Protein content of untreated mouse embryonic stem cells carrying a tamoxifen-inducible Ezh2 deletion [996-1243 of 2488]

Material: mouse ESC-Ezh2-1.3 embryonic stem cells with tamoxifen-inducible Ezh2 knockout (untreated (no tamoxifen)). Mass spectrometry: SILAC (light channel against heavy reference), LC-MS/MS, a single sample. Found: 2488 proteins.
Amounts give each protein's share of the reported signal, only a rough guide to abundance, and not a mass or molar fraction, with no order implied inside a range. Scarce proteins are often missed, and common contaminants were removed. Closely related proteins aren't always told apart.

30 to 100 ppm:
Protein AATF (Aatf) [Q9JKX4]; ATP-binding cassette sub-family F member 1 (Abcf1) [Q6P542]; Costars family protein ABRACL (Abracl) [Q4KML4]; Acyl-coenzyme A thioesterase 9, mitochondrial (Acot9/Acot10) [Q9R0X4]; Low molecular weight phosphotyrosine protein phosphatase (Acp1) [Q9D358]; Lysophosphatidic acid phosphatase type 6 (Acp6) [Q8BP40]; Beta-centractin (Actr1b) [Q8R5C5]; Adenosine kinase (Adk) [P55264]; Apoptosis-inducing factor 1, mitochondrial (Aifm1) [Q9Z0X1]; Alpha-aminoadipic semialdehyde dehydrogenase (Aldh7a1) [Q9DBF1].
Alkaline phosphatase, tissue-nonspecific isozyme (Alpl) [P09242]; Annexin A1 (Anxa1) [P10107]; AP-2 complex subunit mu (Ap2m1) [P84091]; RNA helicase aquarius (Aqr) [Q8CFQ3]; Coatomer subunit delta (Arcn1) [Q5XJY5]; Rho GTPase-activating protein 1 (Arhgap1) [Q5FWK3]; AT-rich interactive domain-containing protein 1A (Arid1a) [A2BH40]; Actin-related protein 2/3 complex subunit 3 (Arpc3) [Q9JM76]; Acid ceramidase (Asah1) [Q9WV54]; ATPase family AAA domain-containing protein 3A (Atad3a) [Q925I1].
ATP synthase F(1) complex subunit epsilon, mitochondrial (Atp5f1e) [P56382]; ATPase inhibitor, mitochondrial (Atp5if1) [O35143]; ATP synthase F(0) complex subunit f, mitochondrial (Atp5mf) [P56135]; V-type proton ATPase subunit E 1 (Atp6v1e1) [P50518]; V-type proton ATPase subunit H (Atp6v1h) [Q8BVE3]; Brain acid soluble protein 1 (Basp1) [Q91XV3]; Apoptosis regulator BAX (Bax) [Q07813]; 2-oxoisovalerate dehydrogenase subunit beta, mitochondrial (Bckdhb) [Q6P3A8]; Transcription factor BTF3 homolog 4 (Btf3l4) [Q9CQH7]; Bystin (Bysl) [O54825].
Histone-arginine methyltransferase CARM1 (Carm1) [Q9WVG6]; Carbonyl reductase [NADPH] 1 (Cbr1) [P48758]; CD81 antigen (Cd81) [P35762]; CD9 antigen (Cd9) [P40240]; Cadherin-1 (Cdh1) [P09803]; Centromere protein V (Cenpv) [Q9CXS4]; MICOS complex subunit Mic19 (Chchd3) [Q9CRB9]; Calcium homeostasis endoplasmic reticulum protein (Cherp) [Q8CGZ0]; Anamorsin (Ciapin1) [Q8WTY4]; Chloride intracellular channel protein 4 (Clic4) [Q9QYB1].
Clustered mitochondria protein homolog (Cluh) [Q5SW19]; CCR4-NOT transcription complex subunit 1 (Cnot1) [Q6ZQ08]; CCR4-NOT transcription complex subunit 9 (Cnot9) [Q9JKY0]; COP9 signalosome complex subunit 2 (Cops2) [P61202]; COP9 signalosome complex subunit 5 (Cops5) [O35864]; Coatomer subunit zeta-1 (Copz1) [P61924]; Cytochrome c oxidase copper chaperone (Cox17) [P56394]; Cytochrome c oxidase subunit 5B, mitochondrial (Cox5b) [P19536]; Cytochrome c oxidase subunit 6C (Cox6c) [Q9CPQ1]; Cytochrome c oxidase subunit 7A2, mitochondrial (Cox7a2) [P48771].
Cleavage and polyadenylation specificity factor subunit 3 (Cpsf3) [Q9QXK7]; Casein kinase II subunit alpha' (Csnk2a2) [O54833]; Cleavage stimulation factor subunit 3 (Cstf3) [Q99LI7]; Transcriptional repressor CTCF (Ctcf) [Q61164]; Cathepsin B (Ctsb) [P10605]; Cytoplasmic FMR1-interacting protein 1 (Cyfip1) [Q7TMB8]; Lanosterol 14-alpha demethylase (Cyp51a1) [Q8K0C4]; m7GpppX diphosphatase (Dcps) [Q9DAR7]; ATP-dependent RNA helicase DDX19A (Ddx19a) [Q61655]; Probable ATP-dependent RNA helicase DDX20 (Ddx20) [Q9JJY4].
ATP-dependent RNA helicase DDX24 (Ddx24) [Q9ESV0]; Probable ATP-dependent RNA helicase DDX47 (Ddx47) [Q9CWX9]; Dimethyladenosine transferase (Dimt1) [Q9D0D4]; Exosome complex exonuclease RRP44 (Dis3) [Q9CSH3]; Dynamin-1-like protein (Dnm1l) [Q8K1M6]; Dynamin-2 (Dnm2) [P39054]; Deoxynucleotidyltransferase terminal-interacting protein 2 (Dnttip2) [Q8R2M2]; Developmental pluripotency-associated protein 5A (Dppa5a) [Q9CQS7]; Dynein light chain Tctex-type 1 (Dynlt1) [P51807]; Enhancer of mRNA-decapping protein 4 (Edc4) [Q3UJB9].
Endothelial differentiation-related factor 1 (Edf1) [Q9JMG1]; Polycomb protein EED (Eed) [Q921E6]; Eukaryotic initiation factor 4A-II (Eif4a2) [P10630]; Eukaryotic translation initiation factor 4E (Eif4e) [P63073]; Eukaryotic translation initiation factor 5B (Eif5b) [Q05D44]; Zinc phosphodiesterase ELAC protein 2 (Elac2) [Q80Y81]; Emerin (Emd) [O08579]; Ephrin type-A receptor 2 (Epha2) [Q03145]; Erlin-2 (Erlin2) [Q8BFZ9]; ERO1-like protein alpha (Ero1a) [Q8R180].
Endoplasmic reticulum resident protein 29 (Erp29) [P57759]; Endoplasmic reticulum resident protein 44 (Erp44) [Q9D1Q6]; S-formylglutathione hydrolase (Esd) [Q9R0P3]; Fatty acyl-CoA reductase 1 (Far1) [Q922J9]; RNA 2'-O-methyltransferase FBLL1 (Fbll1) [Q80WS3]; Flap endonuclease 1 (Fen1) [P39749]; Fermitin family homolog 2 (Fermt2) [Q8CIB5]; Peptidyl-prolyl cis-trans isomerase FKBP1A (Fkbp1a) [P26883]; Peptidyl-prolyl cis-trans isomerase FKBP2 (Fkbp2) [P45878]; Peptidyl-prolyl cis-trans isomerase FKBP5 (Fkbp5) [Q64378].
Glucose-6-phosphate 1-dehydrogenase X (G6pdx) [Q00612]; Gem-associated protein 5 (Gemin5) [Q8BX17]; GRB10-interacting GYF protein 2 (Gigyf2) [Q6Y7W8]; COP9 signalosome complex subunit 1 (Gps1) [Q99LD4]; Glutathione peroxidase 1 (Gpx1) [P11352]; Glutathione S-transferase omega-1 (Gsto1) [O09131]; 3-hydroxyisobutyrate dehydrogenase, mitochondrial (Hibadh) [Q99L13]; Porphobilinogen deaminase (Hmbs) [P22907]; Heterogeneous nuclear ribonucleoprotein H2 (Hnrnph2) [P70333]; Heterogeneous nuclear ribonucleoprotein L-like (Hnrnpll) [Q921F4].
Estradiol 17-beta-dehydrogenase 11 (Hsd17b11) [Q9EQ06]; Insulin-degrading enzyme (Ide) [Q9JHR7]; Isopentenyl-diphosphate Delta-isomerase 1 (Idi1) [P58044]; Probable E3 ubiquitin-protein ligase IRF2BPL (Irf2bpl) [Q8K3X4]; Kinesin-like protein KIF23 (Kif23) [E9Q5G3]; Kinesin-like protein KIF2C (Kif2c) [Q922S8]; Kinesin-1 heavy chain (Kif5b) [Q61768]; Importin subunit alpha-5 (Kpna1) [Q60960]; Keratin, type II cytoskeletal 7 (Krt7) [Q9DCV7]; Laminin subunit alpha-5 (Lama5) [Q61001].
Lysosome-associated membrane glycoprotein 1 (Lamp1) [P11438]; La-related protein 4 (Larp4) [Q8BWW4]; Vesicular integral-membrane protein VIP36 (Lman2) [Q9DBH5]; Leucine-rich repeat-containing protein 40 (Lrrc40) [Q9CRC8]; U6 snRNA-associated Sm-like protein LSm3 (Lsm3) [P62311]; U6 snRNA-associated Sm-like protein LSm4 (Lsm4) [Q9QXA5]; Leukotriene A-4 hydrolase (Lta4h) [P24527]; Cell growth-regulating nucleolar protein (Lyar) [Q08288]; Mitotic spindle assembly checkpoint protein MAD2A (Mad2l1) [Q9Z1B5]; Dual specificity mitogen-activated protein kinase kinase 1 (Map2k1) [P31938].
MARCKS-related protein (Marcksl1) [P28667]; NAD-dependent malic enzyme, mitochondrial (Me2) [Q99KE1]; LRP chaperone MESD (Mesd) [Q9ERE7]; Methionine aminopeptidase 1 (Metap1) [Q8BP48]; Methionine aminopeptidase 2 (Metap2) [O08663]; Lactadherin (Mfge8) [P21956]; CDK-activating kinase assembly factor MAT1 (Mnat1) [P51949]; U3 small nucleolar ribonucleoprotein protein MPP10 (Mphosph10) [Q810V0]; Metastasis-associated protein MTA3 (Mta3) [Q924K8]; Metaxin-2 (Mtx2) [O88441].
N-alpha-acetyltransferase 25, NatB auxiliary subunit (Naa25) [Q8BWZ3]; Nucleus accumbens-associated protein 1 (Nacc1) [Q7TSZ8]; Nicotinamide phosphoribosyltransferase (Nampt) [Q99KQ4]; N-acetylneuraminate-9-phosphate synthase (Nans) [Q99J77]; Condensin complex subunit 2 (Ncaph) [Q8C156]; Nuclear cap-binding protein subunit 1 (Ncbp1) [Q3UYV9]; NADH dehydrogenase [ubiquinone] 1 alpha subcomplex subunit 8 (Ndufa8) [Q9DCJ5]; NADH dehydrogenase [ubiquinone] 1 alpha subcomplex subunit 9, mitochondrial (Ndufa9) [Q9DC69]; NADH dehydrogenase [ubiquinone] flavoprotein 1, mitochondrial (Ndufv1) [Q91YT0]; NADH dehydrogenase [ubiquinone] flavoprotein 2, mitochondrial (Ndufv2) [Q9D6J6].
Nucleolar complex protein 2 homolog (Noc2l) [Q9WV70]; Nucleolar complex protein 4 homolog (Noc4l) [Q8BHY2]; Nucleolar protein 11 (Nol11) [Q8BJW5]; Nucleolar protein 14 (Nop14) [Q8R3N1]; Nucleobindin-1 (Nucb1) [Q02819]; ADP-sugar pyrophosphatase (Nudt5) [Q9JKX6]; FMR1-interacting protein NUFIP2 (Nufip2) [Q5F2E7]; Nuclear pore complex protein Nup107 (Nup107) [Q8BH74]; Nucleoporin Nup43 (Nup43) [P59235]; Nuclear pore complex protein Nup54 (Nup54) [Q8BTS4].
Nuclear pore complex protein Nup88 (Nup88) [Q8CEC0]; Nuclear RNA export factor 1 (Nxf1) [Q99JX7]; Platelet-activating factor acetylhydrolase IB subunit beta (Pafah1b1) [P63005]; 28 kDa heat- and acid-stable phosphoprotein (Pdap1) [Q3UHX2]; Programmed cell death 6-interacting protein (Pdcd6ip) [Q9WU78]; Sister chromatid cohesion protein PDS5 homolog A (Pds5a) [Q6A026]; Prefoldin subunit 5 (Pfdn5) [Q9WU28]; ATP-dependent 6-phosphofructokinase, muscle type (Pfkm) [P47857]; Phosphopentomutase (Pgm2) [Q7TSV4]; Membrane-associated progesterone receptor component 1 (Pgrmc1) [O55022].
PHD finger-like domain-containing protein 5A (Phf5a) [P83870]; Pinin (Pnn) [O35691]; RNA-binding protein PNO1 (Pno1) [Q9CPS7]; DNA-directed RNA polymerases I and III subunit RPAC1 (Polr1c) [P52432]; NADPH--cytochrome P450 reductase (Por) [P37040]; POU domain, class 5, transcription factor 1 (Pou5f1) [P20263]; Peptidyl-prolyl cis-trans isomerase H (Ppih) [Q9D868]; Serine/threonine-protein phosphatase PP1-gamma catalytic subunit (Ppp1cc) [P63087]; Protein phosphatase 1 regulatory subunit 7 (Ppp1r7) [Q3UM45]; Peroxiredoxin-5, mitochondrial (Prdx5) [P99029].
U4/U6 small nuclear ribonucleoprotein Prp31 (Prpf31) [Q8CCF0]; Pre-mRNA-splicing factor 38A (Prpf38a) [Q4FK66]; Pre-mRNA-processing factor 40 homolog A (Prpf40a) [Q9R1C7]; Pre-mRNA-processing factor 6 (Prpf6) [Q91YR7]; Exopolyphosphatase PRUNE1 (Prune1) [Q8BIW1]; Periodic tryptophan protein 1 homolog (Pwp1) [Q99LL5]; Ras-related protein Rab-18 (Rab18) [P35293]; Ras-related protein Rab-1B (Rab1b) [Q9D1G1]; Ras-related protein Rab-2A (Rab2a/Rab2b) [P53994]; Ras-related C3 botulinum toxin substrate 1 (Rac1/Rac3/Rac2) [P63001].
Ran-binding protein 3 (Ranbp3) [Q9CT10]; Splicing factor 45 (Rbm17) [Q8JZX4]; Radixin (Rdx) [P26043]; Replication factor C subunit 3 (Rfc3) [Q8R323]; Ribonuclease H2 subunit B (Rnaseh2b) [Q80ZV0]; mRNA cap guanine-N(7) methyltransferase (Rnmt) [Q9D0L8]; RNA-binding protein with serine-rich domain 1 (Rnps1) [Q99M28]; Ribosome production factor 2 homolog (Rpf2) [Q9JJ80]; Ribosomal protein eL22-like 1 (Rpl22l1) [Q9D7S7]; Ribosomal protein S6 kinase alpha-1 (Rps6ka1) [P18653].
Ras-related protein R-Ras2 (Rras2) [P62071]; Probable ribosome biogenesis protein RLP24 (Rsl24d1) [Q99L28]; Protein S100-A6 (S100a6) [P14069]; Scaffold attachment factor B1 (Safb) [D3YXK2]; Succinate dehydrogenase [ubiquinone] iron-sulfur subunit, mitochondrial (Sdhb) [Q9CQA3]; Protein transport protein Sec31A (Sec31a) [Q3UPL0]; Protein transport protein Sec61 subunit alpha isoform 2 (Sec61a2/Sec61a1) [Q9JLR1]; Nucleoporin SEH1 (Seh1l) [Q8R2U0]; Septin-9 (Septin9) [Q80UG5]; Serpin B6 (Serpinb6) [Q60854].
Splicing factor 3A subunit 2 (Sf3a2) [Q62203]; Splicing factor 3B subunit 4 (Sf3b4) [Q8QZY9]; Splicing factor 3B subunit 6 (Sf3b6) [P59708]; Small glutamine-rich tetratricopeptide repeat-containing protein alpha (Sgta) [Q8BJU0]; Mitochondrial 2-oxoglutarate/malate carrier protein (Slc25a11) [Q9CR62]; Large neutral amino acids transporter small subunit 1 (Slc7a5) [Q9Z127]; Structural maintenance of chromosomes protein 1A (Smc1a) [Q9CU62]; Survival of motor neuron-related-splicing factor 30 (Smndc1) [Q8BGT7]; Sphingomyelin phosphodiesterase 4 (Smpd4) [Q6ZPR5]; SNW domain-containing protein 1 (Snw1) [Q9CSN1].
Sperm-associated antigen 7 (Spag7) [Q7TNE3]; SPARC (Sparc) [P07214]; Sepiapterin reductase (Spr) [Q64105]; Serine/arginine repetitive matrix protein 1 (Srrm1) [Q52KI8]; Stathmin (Stmn1) [P54227]; Dolichyl-diphosphooligosaccharide--protein glycosyltransferase subunit STT3A (Stt3a) [P46978]; Small ubiquitin-related modifier 1 (Sumo1) [P63166]; Polycomb protein Suz12 (Suz12) [Q80U70]; Tubulin-specific chaperone A (Tbca) [P48428]; Testis-expressed protein 10 (Tex10) [Q3URQ0].
Tight junction protein 1 (Tjp1) [P39447]; Transmembrane protease serine 13 (Tmprss13) [Q5U405]; Tumor protein D52 (Tpd52) [Q62393]; Tumor protein D54 (Tpd52l2) [Q9CYZ2]; E3 ubiquitin-protein ligase TRIM71 (Trim71) [Q1PSW8]; Multifunctional methyltransferase subunit TRM112-like protein (Trmt112) [Q9DCG9]; Elongation factor Ts, mitochondrial (Tsfm) [Q9CZR8]; Translin (Tsn) [Q62348]; Twinfilin-1 (Twf1) [Q91YR1]; Thioredoxin domain-containing protein 17 (Txndc17) [Q9CQM5].
Ubiquitin-associated protein 2 (Ubap2) [Q91VX2]; Ubiquitin-conjugating enzyme E2 C (Ube2c) [Q9D1C1]; Cytochrome b-c1 complex subunit 8 (Uqcrq) [Q9CQ69]; General vesicular transport factor p115 (Uso1) [Q9Z1Z0]; U3 small nucleolar RNA-associated protein 15 homolog (Utp15) [Q8C7V3]; U3 small nucleolar RNA-associated protein 4 homolog (Utp4) [Q8R2N2]; Synaptic vesicle membrane protein VAT-1 homolog (Vat1) [Q62465]; Prefoldin subunit 3 (Vbp1) [P61759]; WD repeat-containing protein 1 (Wdr1) [O88342]; WD repeat-containing protein 5 (Wdr5) [P61965].
WD repeat-containing protein 82 (Wdr82) [Q8BFQ4]; Xaa-Pro aminopeptidase 1 (Xpnpep1) [Q6P1B1]; Exportin-5 (Xpo5) [Q924C1]; Exportin-7 (Xpo7) [Q9EPK7]; X-ray repair cross-complementing protein 6 (Xrcc6) [P23475]; Y-box-binding protein 3 (Ybx3) [Q9JKB3]; YTH domain-containing family protein 1 (Ythdf1) [P59326]; Protein ZNRD2 (Znrd2) [P56873].